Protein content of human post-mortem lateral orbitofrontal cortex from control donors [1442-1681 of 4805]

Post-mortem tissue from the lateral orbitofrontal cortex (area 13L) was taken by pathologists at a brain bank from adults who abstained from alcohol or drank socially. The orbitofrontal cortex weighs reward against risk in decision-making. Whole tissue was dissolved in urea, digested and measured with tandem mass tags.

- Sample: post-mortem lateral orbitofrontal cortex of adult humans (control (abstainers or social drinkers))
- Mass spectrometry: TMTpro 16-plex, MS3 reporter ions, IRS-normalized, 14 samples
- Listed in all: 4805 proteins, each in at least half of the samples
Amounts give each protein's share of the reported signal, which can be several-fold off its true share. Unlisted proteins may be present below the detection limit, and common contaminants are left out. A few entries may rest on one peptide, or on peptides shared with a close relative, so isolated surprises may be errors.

1442. RPL29 Large ribosomal subunit protein eL29 — 67 ppm
1443. COPS3 COP9 signalosome complex subunit 3 — 67 ppm
1444. HIBADH 3-hydroxyisobutyrate dehydrogenase, mitochondrial — 67 ppm
1445. HMGB1 High mobility group protein B1 — 66 ppm
1446. MECR Enoyl-[acyl-carrier-protein] reductase, mitochondrial — 66 ppm
1447. SPARCL1 SPARC-like protein 1 — 66 ppm
1448. BCKDHB 2-oxoisovalerate dehydrogenase subunit beta, mitochondrial — 66 ppm
1449. NUMBL Numb-like protein — 66 ppm
1450. UPF1 Regulator of nonsense transcripts 1 — 66 ppm
1451. CISD2 CDGSH iron-sulfur domain-containing protein 2 — 66 ppm
1452. RAP1GAP2 Rap1 GTPase-activating protein 2 — 66 ppm
1453. NUDT5 ADP-sugar pyrophosphatase — 66 ppm
1454. MACROH2A1 Core histone macro-H2A.1 — 66 ppm
1455. PAFAH1B3 Platelet-activating factor acetylhydrolase IB subunit alpha1 — 66 ppm
1456. KGD4 Alpha-ketoglutarate dehydrogenase component 4 — 66 ppm
1457. FGF12 Fibroblast growth factor 12 — 66 ppm
1458. HEBP1 Heme-binding protein 1 — 66 ppm
1459. BCAP29 B-cell receptor-associated protein 29 — 65 ppm
1460. GPS1 COP9 signalosome complex subunit 1 — 65 ppm
1461. EIF4G3 Eukaryotic translation initiation factor 4 gamma 3 — 65 ppm
1462. SEC14L2 SEC14-like protein 2 — 65 ppm
1463. COQ9 Ubiquinone biosynthesis protein COQ9, mitochondrial — 65 ppm
1464. ENPP6 Glycerophosphocholine cholinephosphodiesterase ENPP6 — 65 ppm
1465. HSD17B12 Very-long-chain 3-oxoacyl-CoA reductase — 65 ppm
1466. CSNK2A2 Casein kinase II subunit alpha' — 65 ppm
1467. TPRG1L Tumor protein p63-regulated gene 1-like protein — 65 ppm
1468. IQSEC2 IQ motif and SEC7 domain-containing protein 2 — 65 ppm
1469. CD81 CD81 antigen — 65 ppm
1470. RPL18 Large ribosomal subunit protein eL18 — 65 ppm
1471. EIF2S1 Eukaryotic translation initiation factor 2 subunit 1 — 65 ppm
1472. VPS13C Intermembrane lipid transfer protein VPS13C — 65 ppm
1473. MTCH2 Mitochondrial carrier homolog 2 — 65 ppm
1474. MARCKSL1 MARCKS-related protein — 64 ppm
1475. DLGAP3 Disks large-associated protein 3 — 64 ppm
1476. PVALB Parvalbumin alpha — 64 ppm
1477. PGAM5 Serine/threonine-protein phosphatase PGAM5, mitochondrial — 64 ppm
1478. METTL26 Methyltransferase-like 26 — 64 ppm
1479. AHCYL2 Adenosylhomocysteinase 3 — 64 ppm
1480. RIMS1 Regulating synaptic membrane exocytosis protein 1 — 64 ppm
1481. DENR Density-regulated protein — 64 ppm
1482. TUBB6 Tubulin beta-6 chain — 64 ppm
1483. TMEM65 Transmembrane protein 65 — 64 ppm
1484. TIMM8A Mitochondrial import inner membrane translocase subunit Tim8 A — 64 ppm
1485. NDRG3 Protein NDRG3 — 63 ppm
1486. NEBL Nebulette — 63 ppm
1487. HPCAL1 Hippocalcin-like protein 1 — 63 ppm
1488. HTT Huntingtin — 63 ppm
1489. SUMO3 Small ubiquitin-related modifier 3 — 63 ppm
1490. ARGLU1 Arginine and glutamate-rich protein 1 — 63 ppm
1491. MICOS13 MICOS complex subunit MIC13 — 63 ppm
1492. EIF4A1 Eukaryotic initiation factor 4A-I — 63 ppm
1493. CCK Cholecystokinin — 63 ppm
1494. KYAT3 Kynurenine--oxoglutarate transaminase 3 — 63 ppm
1495. BTBD8 BTB/POZ domain-containing protein 8 — 63 ppm
1496. ORM1 Alpha-1-acid glycoprotein 1 — 63 ppm
1497. AIP AH receptor-interacting protein — 62 ppm
1498. HDLBP Vigilin — 62 ppm
1499. TBCD Tubulin-specific chaperone D — 62 ppm
1500. CHMP5 Charged multivesicular body protein 5 — 62 ppm
1501. ADAM23 Disintegrin and metalloproteinase domain-containing protein 23 — 62 ppm
1502. PPFIA2 Liprin-alpha-2 — 62 ppm
1503. WASF1 Actin-binding protein WASF1 — 62 ppm
1504. MINK1 Misshapen-like kinase 1 — 62 ppm
1505. SMAP1 Stromal membrane-associated protein 1 — 62 ppm
1506. TRAPPC3 Trafficking protein particle complex subunit 3 — 62 ppm
1507. PMPCA Mitochondrial-processing peptidase subunit alpha — 62 ppm
1508. ACAA1 3-ketoacyl-CoA thiolase, peroxisomal — 61 ppm
1509. UBXN6 UBX domain-containing protein 6 — 61 ppm
1510. ARCN1 Coatomer subunit delta — 61 ppm
1511. PIP4K2A Phosphatidylinositol 5-phosphate 4-kinase type-2 alpha — 61 ppm
1512. CAPRIN1 Caprin-1 — 61 ppm
1513. RPS6 Small ribosomal subunit protein eS6 — 61 ppm
1514. EIF3L Eukaryotic translation initiation factor 3 subunit L — 61 ppm
1515. WDR44 WD repeat-containing protein 44 — 61 ppm
1516. ICA1 Islet cell autoantigen 1 — 61 ppm
1517. AMPD2 AMP deaminase 2 — 61 ppm
1518. CAMKK1 Calcium/calmodulin-dependent protein kinase kinase 1 — 61 ppm
1519. FBXO41 F-box only protein 41 — 60 ppm
1520. NANS N-acetylneuraminate-9-phosphate synthase — 60 ppm
1521. ARF6 ADP-ribosylation factor 6 — 60 ppm
1522. DTNA Dystrobrevin alpha — 60 ppm
1523. TIMM50 Mitochondrial import inner membrane translocase subunit TIM50 — 60 ppm
1524. RPL12 Large ribosomal subunit protein uL11 — 60 ppm
1525. BRAF Serine/threonine-protein kinase B-raf — 60 ppm
1526. CAST Calpastatin — 60 ppm
1527. MCTS1 Malignant T-cell-amplified sequence 1 — 60 ppm
1528. GNA11 Guanine nucleotide-binding protein subunit alpha-11 — 59 ppm
1529. GRIN2B Glutamate receptor ionotropic, NMDA 2B — 59 ppm
1530. CAMK1D Calcium/calmodulin-dependent protein kinase type 1D — 59 ppm
1531. TGM2 Protein-glutamine gamma-glutamyltransferase 2 — 59 ppm
1532. TPD52L2 Tumor protein D54 — 59 ppm
1533. AP1M1 AP-1 complex subunit mu-1 — 59 ppm
1534. ATAD3B ATPase family AAA domain-containing protein 3B — 59 ppm
1535. EIF3B Eukaryotic translation initiation factor 3 subunit B — 59 ppm
1536. TOMM40 Mitochondrial import receptor subunit TOM40 homolog — 59 ppm
1537. CRK Adapter molecule crk — 59 ppm
1538. ARHGAP44 Rho GTPase-activating protein 44 — 59 ppm
1539. PSPC1 Paraspeckle component 1 — 59 ppm
1540. RUVBL1 RuvB-like 1 — 59 ppm
1541. CALD1 Caldesmon — 59 ppm
1542. SNX30 Sorting nexin-30 — 59 ppm
1543. SERBP1 SERPINE1 mRNA-binding protein 1 — 59 ppm
1544. RASGRF2 Ras-specific guanine nucleotide-releasing factor 2 — 58 ppm
1545. EIF4E Eukaryotic translation initiation factor 4E — 58 ppm
1546. CACNA2D3 Voltage-dependent calcium channel subunit alpha-2/delta-3 — 58 ppm
1547. RGS6 Regulator of G-protein signaling 6 — 58 ppm
1548. RMDN1 Regulator of microtubule dynamics protein 1 — 58 ppm
1549. PTRHD1 Putative peptidyl-tRNA hydrolase PTRHD1 — 58 ppm
1550. NDUFAF2 NADH dehydrogenase [ubiquinone] 1 alpha subcomplex assembly factor 2 — 58 ppm
1551. SBDS Ribosome maturation protein SBDS — 58 ppm
1552. ACYP1 Acylphosphatase-1 — 58 ppm
1553. EXOC7 Exocyst complex component 7 — 58 ppm
1554. VPS26A Vacuolar protein sorting-associated protein 26A — 57 ppm
1555. ANKMY2 Ankyrin repeat and MYND domain-containing protein 2 — 57 ppm
1556. ANXA3 Annexin A3 — 57 ppm
1557. ABI2 Abl interactor 2 — 57 ppm
1558. NTRK2 BDNF/NT-3 growth factors receptor — 57 ppm
1559. ATP9A Probable phospholipid-transporting ATPase IIA — 57 ppm
1560. RABL6 Rab-like protein 6 — 57 ppm
1561. DNAJB6 DnaJ homolog subfamily B member 6 — 57 ppm
1562. PPP2R2A Serine/threonine-protein phosphatase 2A 55 kDa regulatory subunit B alpha isoform — 57 ppm
1563. PDPK1 3-phosphoinositide-dependent protein kinase 1 — 57 ppm
1564. EIF2S2 Eukaryotic translation initiation factor 2 subunit 2 — 57 ppm
1565. MAP1LC3A Microtubule-associated protein 1 light chain 3 alpha — 57 ppm
1566. DCTN6 Dynactin subunit 6 — 57 ppm
1567. PPID Peptidyl-prolyl cis-trans isomerase D — 57 ppm
1568. STXBP5 Syntaxin-binding protein 5 — 57 ppm
1569. ERI3 ERI1 exoribonuclease 3 — 57 ppm
1570. NPTXR Neuronal pentraxin receptor — 57 ppm
1571. VAMP1 Vesicle-associated membrane protein 1 — 56 ppm
1572. GABRA1 Gamma-aminobutyric acid receptor subunit alpha-1 — 56 ppm
1573. MAT2B Methionine adenosyltransferase 2 subunit beta — 56 ppm
1574. RO60 RNA-binding protein RO60 — 56 ppm
1575. PPP1R12A Protein phosphatase 1 regulatory subunit 12A — 56 ppm
1576. NMT1 Glycylpeptide N-tetradecanoyltransferase 1 — 56 ppm
1577. MPC2 Mitochondrial pyruvate carrier 2 — 56 ppm
1578. RPL19 Large ribosomal subunit protein eL19 — 56 ppm
1579. AHSG Alpha-2-HS-glycoprotein — 56 ppm
1580. WNK2 Serine/threonine-protein kinase WNK2 — 56 ppm
1581. PPP2R5E Serine/threonine-protein phosphatase 2A 56 kDa regulatory subunit epsilon isoform — 56 ppm
1582. ADAR Double-stranded RNA-specific adenosine deaminase — 56 ppm
1583. EXOC2 Exocyst complex component 2 — 55 ppm
1584. CUL1 Cullin-1 — 55 ppm
1585. NIF3L1 NIF3-like protein 1 — 55 ppm
1586. TAGLN2 Transgelin-2 — 55 ppm
1587. TXNRD2 Thioredoxin reductase 2, mitochondrial — 55 ppm
1588. MTDH Protein LYRIC — 55 ppm
1589. COPG1 Coatomer subunit gamma-1 — 55 ppm
1590. SLC4A1 Band 3 anion transport protein — 55 ppm
1591. GART Trifunctional purine biosynthetic protein adenosine-3 — 55 ppm
1592. OSBP Oxysterol-binding protein 1 — 55 ppm
1593. CAVIN1 Caveolae-associated protein 1 — 55 ppm
1594. MT-ND1 NADH-ubiquinone oxidoreductase chain 1 — 54 ppm
1595. SLC2A13 Proton myo-inositol cotransporter — 54 ppm
1596. CACNG3 Voltage-dependent calcium channel gamma-3 subunit — 54 ppm
1597. NDEL1 Nuclear distribution protein nudE-like 1 — 54 ppm
1598. NDUFC1 NADH dehydrogenase [ubiquinone] 1 subunit C1, mitochondrial — 54 ppm
1599. PMPCB Mitochondrial-processing peptidase subunit beta — 54 ppm
1600. INPP5A Inositol polyphosphate-5-phosphatase A — 54 ppm
1601. MCU Calcium uniporter protein, mitochondrial — 54 ppm
1602. DCTN5 Dynactin subunit 5 — 54 ppm
1603. HNRNPH2 Heterogeneous nuclear ribonucleoprotein H2 — 54 ppm
1604. ATAD3A ATPase family AAA domain-containing protein 3A — 54 ppm
1605. RPL35A Large ribosomal subunit protein eL33 — 54 ppm
1606. PPP1R2 Protein phosphatase inhibitor 2 — 53 ppm
1607. GRM5 Metabotropic glutamate receptor 5 — 53 ppm
1608. AGPAT3 1-acyl-sn-glycerol-3-phosphate acyltransferase gamma — 53 ppm
1609. MPRIP Myosin phosphatase Rho-interacting protein — 53 ppm
1610. TSG101 Tumor susceptibility gene 101 protein — 53 ppm
1611. INPP4A Inositol polyphosphate-4-phosphatase type I A — 53 ppm
1612. RB1CC1 RB1-inducible coiled-coil protein 1 — 53 ppm
1613. DPP3 Dipeptidyl peptidase 3 — 53 ppm
1614. MECP2 Methyl-CpG-binding protein 2 — 53 ppm
1615. SLC25A46 Mitochondrial outer membrane protein SLC25A46 — 53 ppm
1616. RPL23 Large ribosomal subunit protein uL14 — 53 ppm
1617. ATPAF1 ATP synthase mitochondrial F1 complex assembly factor 1 — 53 ppm
1618. EXOC8 Exocyst complex component 8 — 53 ppm
1619. EXOC1 Exocyst complex component 1 — 53 ppm
1620. MRPL12 Large ribosomal subunit protein bL12m — 53 ppm
1621. BZW1 eIF5-mimic protein 2 — 53 ppm
1622. SLC9A1 Sodium/hydrogen exchanger 1 — 53 ppm
1623. BRSK2 Serine/threonine-protein kinase BRSK2 — 53 ppm
1624. HSPG2 Basement membrane-specific heparan sulfate proteoglycan core protein — 52 ppm
1625. CIRBP Cold-inducible RNA-binding protein — 52 ppm
1626. CLASP1 CLIP-associating protein 1 — 52 ppm
1627. HINT3 Adenosine 5'-monophosphoramidase HINT3 — 52 ppm
1628. PTPRN Receptor-type tyrosine-protein phosphatase-like N — 52 ppm
1629. PPP1R21 Protein phosphatase 1 regulatory subunit 21 — 52 ppm
1630. MYO1E Unconventional myosin-Ie — 52 ppm
1631. RAP2B Ras-related protein Rap-2b — 52 ppm
1632. RPS17 Small ribosomal subunit protein eS17 — 52 ppm
1633. RPS21 Small ribosomal subunit protein eS21 — 52 ppm
1634. ILF2 Interleukin enhancer-binding factor 2 — 52 ppm
1635. SLC1A4 Neutral amino acid transporter A — 52 ppm
1636. NLN Neurolysin, mitochondrial — 52 ppm
1637. IGBP1 Immunoglobulin-binding protein 1 — 52 ppm
1638. TXNDC17 Thioredoxin domain-containing protein 17 — 52 ppm
1639. MYL6B Myosin light chain 6B — 52 ppm
1640. DNAJC19 Mitochondrial import inner membrane translocase subunit TIM14 — 52 ppm
1641. SLC16A7 Monocarboxylate transporter 2 — 52 ppm
1642. OAT Ornithine aminotransferase, mitochondrial — 52 ppm
1643. AGRN Agrin — 52 ppm
1644. FSD1L FSD1-like protein — 52 ppm
1645. SH3GLB1 Endophilin-B1 — 52 ppm
1646. OCIAD1 OCIA domain-containing protein 1 — 52 ppm
1647. CAPN5 Calpain-5 — 52 ppm
1648. SCN2B Sodium channel regulatory subunit beta-2 — 51 ppm
1649. PFKFB2 6-phosphofructo-2-kinase/fructose-2,6-bisphosphatase 2 — 51 ppm
1650. NECAB2 N-terminal EF-hand calcium-binding protein 2 — 51 ppm
1651. GLRX5 Glutaredoxin-related protein 5, mitochondrial — 51 ppm
1652. LIMCH1 LIM and calponin homology domains-containing protein 1 — 51 ppm
1653. TTC7B Tetratricopeptide repeat protein 7B — 51 ppm
1654. CYB5B Cytochrome b5 type B — 51 ppm
1655. MTX1 Metaxin-1 — 51 ppm
1656. CLINT1 Clathrin interactor 1 — 51 ppm
1657. CRACDL CRACD-like protein — 51 ppm
1658. MICOS10 MICOS complex subunit MIC10 — 51 ppm
1659. COPS8 COP9 signalosome complex subunit 8 — 51 ppm
1660. RABGAP1 Rab GTPase-activating protein 1 — 51 ppm
1661. DYNLT3 Dynein light chain Tctex-type 3 — 51 ppm
1662. UCHL5 Ubiquitin carboxyl-terminal hydrolase isozyme L5 — 51 ppm
1663. UBE2I SUMO-conjugating enzyme UBC9 — 51 ppm
1664. SUCLG2 Succinate--CoA ligase [GDP-forming] subunit beta, mitochondrial — 51 ppm
1665. BCAS1 Breast carcinoma-amplified sequence 1 — 51 ppm
1666. SNX12 Sorting nexin-12 — 51 ppm
1667. AGAP3 Arf-GAP with GTPase, ANK repeat and PH domain-containing protein 3 — 51 ppm
1668. COL6A3 Collagen alpha-3(VI) chain — 50 ppm
1669. CHCHD6 MICOS complex subunit MIC25 — 50 ppm
1670. SCP2 Sterol carrier protein 2 — 50 ppm
1671. FIBP Acidic fibroblast growth factor intracellular-binding protein — 50 ppm
1672. SEC23A Protein transport protein Sec23A — 50 ppm
1673. AIMP1 Aminoacyl tRNA synthase complex-interacting multifunctional protein 1 — 50 ppm
1674. CCAR2 Cell cycle and apoptosis regulator protein 2 — 50 ppm
1675. RAB4B Ras-related protein Rab-4B — 50 ppm
1676. CUL4B Cullin-4B — 50 ppm
1677. SHANK2 SH3 and multiple ankyrin repeat domains protein 2 — 50 ppm
1678. PAK3 Serine/threonine-protein kinase PAK 3 — 49 ppm
1679. TRIM3 Tripartite motif-containing protein 3 — 49 ppm
1680. ITGAV Integrin alpha-V — 49 ppm
1681. SERPINB6 Serpin B6 — 49 ppm